**MVP – Major vault protein, Oryctolagus cuniculus**

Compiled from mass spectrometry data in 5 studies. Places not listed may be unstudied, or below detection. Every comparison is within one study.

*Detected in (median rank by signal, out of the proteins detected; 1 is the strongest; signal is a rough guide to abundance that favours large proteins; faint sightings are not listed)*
heart left ventricle [#290 of 4300 (1 study)]
liver (Oryctolagus cuniculus with Rabbit haemorrhagic disease virus) [#460 of 1200 (1 study)]
liver [#400 of 800 (2 studies, 390 to 410)]

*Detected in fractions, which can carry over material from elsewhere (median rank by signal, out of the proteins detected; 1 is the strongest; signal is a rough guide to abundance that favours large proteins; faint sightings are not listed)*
brain, extracellular vesicles [#200 of 1600 (1 study)]